# Dystrophin (DMD), Sus scrofa

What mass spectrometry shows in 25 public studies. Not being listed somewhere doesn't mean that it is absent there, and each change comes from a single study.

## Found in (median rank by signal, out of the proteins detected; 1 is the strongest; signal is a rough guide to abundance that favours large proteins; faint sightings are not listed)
• heart [#54 of 1400 (1 study)]
• longissimus dorsi muscle [#370 of 5100 (1 study)]
• left atrium [#380 of 5200 (1 study)]
• heart left ventricle [#280 of 2400 (2 studies, 260 to 300)]
• blood plasma [#180 of 1000 (1 study)]
• right atrium [#420 of 5200 (1 study)]
• right ventricle [#420 of 5000 (1 study)]
• skeletal muscle [#170 of 780 (1 study)]
• left ventricle [#460 of 5000 (1 study)]
• artery [#300 of 2100 (1 study)]
• heart [#370 of 2400 (1 study)]
• skeletal muscle [#330 of 1900 (2 studies, 320 to 350)]
• vocal fold [#320 of 1600 (1 study)]
• fermented sausage (Sus scrofa with Lactococcus lactis) [#390 of 1900 (1 study)]
• cecum [#560 of 3500 (1 study)]
• proximal colon [#670 of 3500 (1 study)]
• distal colon [#1000 of 3200 (1 study)]
• glomerulus [#650 of 1400 (1 study)]
• lung [#2300 of 4600 (1 study)]
• cerebral cortex [#2300 of 4600 (1 study)]
• pancreas [#2900 of 6500 (2 studies, 1700 to 4100)]
• caudate nucleus [#2700 of 5100 (1 study)]
• endometrium [#2900 of 5100 (1 study)]
• anterior pituitary cells [#3300 of 6400 (1 study)]
• pituitary gland [#3400 of 6400 (1 study)]
• lung [#3500 of 6100 (1 study)]
• pancreatic ductal organoids [#4700 of 8300 (1 study)]
• liver [#3900 of 5600 (1 study)]

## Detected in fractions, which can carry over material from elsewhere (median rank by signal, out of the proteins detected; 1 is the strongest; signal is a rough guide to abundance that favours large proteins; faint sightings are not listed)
• heart, extracellular matrix [#55 of 530 (1 study)]
• artery, decellularized extracellular matrix [#490 of 2400 (1 study)]

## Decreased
• skeletal muscle (tibialis cranialis) of 3.5-month-old pigs; Duchenne muscular dystrophy model (DMD exon 52 deletion) vs wild type: 10-fold (n=3)